# ROHU_013702 – Propanoyl-CoA:carbon dioxide ligase subunit alpha, Labeo rohita

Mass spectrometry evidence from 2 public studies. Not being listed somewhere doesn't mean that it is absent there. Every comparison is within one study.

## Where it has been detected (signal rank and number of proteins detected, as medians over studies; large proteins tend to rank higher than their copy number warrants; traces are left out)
- kidney	rank 320 of 820 (1 study)
- kidney (Labeo rohita with Edwardsiella tarda)	rank 380 of 660 (1 study)
- intestine	rank 1200 of 2000 (1 study)